== Proteins co-purifying with GFP-Eps8 versus GFP alone in mouse CAD cells treated with CK-666 ==

Mouse CAD neuronal cells expressing either GFP-tagged Eps8 or free GFP were exposed to the Arp2/3 complex inhibitor CK-666 for one hour before anti-GFP pull-down. CK-666 blocks Arp2/3 from nucleating branched actin networks, which is thought to free actin and shared regulators for linear filament growth such as in tunnelling nanotubes. Eps8 is an actin capping and bundling protein that binds IRSp53.

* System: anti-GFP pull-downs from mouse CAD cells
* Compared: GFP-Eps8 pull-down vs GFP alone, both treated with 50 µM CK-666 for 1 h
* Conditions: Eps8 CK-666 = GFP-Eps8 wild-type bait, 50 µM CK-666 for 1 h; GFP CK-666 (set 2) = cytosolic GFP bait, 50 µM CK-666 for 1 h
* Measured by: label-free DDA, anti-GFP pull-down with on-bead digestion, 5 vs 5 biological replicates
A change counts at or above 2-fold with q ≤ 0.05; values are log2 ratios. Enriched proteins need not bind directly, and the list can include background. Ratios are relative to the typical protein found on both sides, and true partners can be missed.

Of 506 proteins compared, 75 were enriched.

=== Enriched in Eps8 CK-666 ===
Myh10 (Myosin-10): +8.4; Eps8 (Epidermal growth factor receptor kinase substrate 8): +8.2; Myl6 (Myosin light polypeptide 6): +5.4; Myh9 (Myosin-9): +5.3; Myl12a (Myosin, light chain 12A, regulatory, non-sarcomeric): +5.1; Arpc4 (Actin-related protein 2/3 complex subunit 4): +5.0; Vgf (Neurosecretory protein VGF): +4.7; Actg1 (Actin, cytoplasmic 2): +4.5; Actb (Actin, cytoplasmic 1): +4.3; Actr3 (Actin-related protein 3): +3.8; Rps3a (Small ribosomal subunit protein eS1): +3.3; Rpl4 (Large ribosomal subunit protein uL4): +3.2; Rps19 (Small ribosomal subunit protein eS19): +3.0; Hspa9 (Stress-70 protein, mitochondrial): +2.2; Tpm3 (Tropomyosin alpha-3 chain): +2.1; Kpnb1 (Importin subunit beta-1): +1.6; Atp2a2 (Sarcoplasmic/endoplasmic reticulum calcium ATPase 2): +1.4.

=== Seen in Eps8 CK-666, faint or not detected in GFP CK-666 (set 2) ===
Myo1b (Unconventional myosin-Ib): 5/5 replicates; Myo1c (Unconventional myosin-Ic): 5/5 replicates; Gsn (Gelsolin): 5/5 replicates; Tmod3 (Tropomodulin-3): 5/5 replicates; Myh14 (Myosin-14): 5/5 replicates; Mprip (Myosin phosphatase Rho-interacting protein): 5/5 replicates; Nap1l1 (Nucleosome assembly protein 1-like 1): 5/5 replicates; Lima1 (LIM domain and actin-binding protein 1): 5/5 replicates; Actr2 (Actin-related protein 2): 5/5 replicates; Arpc1b (Actin-related protein 2/3 complex subunit 1B): 5/5 replicates; Rplp1 (Large ribosomal subunit protein P1): 5/5 replicates; Myl12b (Myosin regulatory light chain 12B): 5/5 replicates; Rpl7 (Large ribosomal subunit protein uL30): 5/5 replicates; Tpm1 (Tropomyosin alpha-1 chain): 5/5 replicates; Gprasp1 (G-protein coupled receptor-associated sorting protein 1): 5/5 replicates; Arpc2 (Actin-related protein 2/3 complex subunit 2): 5/5 replicates; Rpl8 (Large ribosomal subunit protein uL2): 5/5 replicates; Rpl10a (Large ribosomal subunit protein uL1): 4/5 replicates; Ipo9 (Importin-9): 5/5 replicates; Ssh2 (Protein phosphatase Slingshot homolog 2): 5/5 replicates; Tmod2 (Tropomodulin-2): 4/5 replicates; Ybx1 (Y-box-binding protein 1): 5/5 replicates; Arpc1a (Actin-related protein 2/3 complex subunit 1A): 5/5 replicates; Ppia (Peptidyl-prolyl cis-trans isomerase A): 5/5 replicates; Myo6 (Unconventional myosin-VI): 5/5 replicates; Rps18 (Small ribosomal subunit protein uS13): 5/5 replicates; Rps23 (Small ribosomal subunit protein uS12): 4/5 replicates.
Arpc5 (Actin-related protein 2/3 complex subunit 5): 5/5 replicates; Rpl35 (Large ribosomal subunit protein uL29): 5/5 replicates; Rai14 (Ankycorbin): 5/5 replicates; Srrm1 (Serine/arginine repetitive matrix protein 1): 4/5 replicates; Rps13 (Small ribosomal subunit protein uS15): 4/5 replicates; Sipa1l1 (Signal-induced proliferation-associated 1-like protein 1): 5/5 replicates; Rmdn3 (Regulator of microtubule dynamics protein 3): 5/5 replicates; Rps17 (Small ribosomal subunit protein eS17): 4/5 replicates; Rpl31 (Large ribosomal subunit protein eL31): 4/5 replicates; Rpl29 (Large ribosomal subunit protein eL29): 5/5 replicates; Rps2 (Small ribosomal subunit protein uS5): 5/5 replicates; Rpl24 (Large ribosomal subunit protein eL24): 5/5 replicates; Rps24 (Small ribosomal subunit protein eS24): 4/5 replicates; Rps4x (Small ribosomal subunit protein eS4): 5/5 replicates; Nup93 (Nuclear pore complex protein Nup93): 5/5 replicates; Rps26 (Small ribosomal subunit protein eS26): 4/5 replicates; Rpl3 (Large ribosomal subunit protein uL3): 5/5 replicates; Arpc3 (Actin-related protein 2/3 complex subunit 3): 5/5 replicates; Rpl9 (Large ribosomal subunit protein uL6): 5/5 replicates; Pja2 (E3 ubiquitin-protein ligase Praja-2): 4/5 replicates; Brk1 (Protein BRICK1): 4/5 replicates; Rpl21 (Large ribosomal subunit protein eL21): 5/5 replicates; Nup205 (Nucleoporin 205): 5/5 replicates; Rps10 (Small ribosomal subunit protein eS10): 5/5 replicates; Rpl37a (Large ribosomal subunit protein eL43): 5/5 replicates; Rplp2 (Large ribosomal subunit protein P2): 5/5 replicates; Flii (Protein flightless-1 homolog): 5/5 replicates.
Ddb1 (DNA damage-binding protein 1): 5/5 replicates; Snrnp200 (U5 small nuclear ribonucleoprotein 200 kDa helicase): 4/5 replicates; Rpl22 (Large ribosomal subunit protein eL22): 5/5 replicates; Rpl17 (Large ribosomal subunit protein uL22): 5/5 replicates.

Non-muscle myosin II subunits, unconventional myosins Ib and Ic, actins and gelsolin remain prominent partners of Eps8 under Arp2/3 inhibition. Arp2/3 subunits (Actr2, Actr3, Arpc4, Arpc1b) are still recovered, consistent with CK-666 blocking the complex's activation rather than dissociating it. The enriched ribosomal proteins are likely sticky background rather than specific partners. The Eps8 pull-downs were made in three independent preparations, so the five replicates are not all independent.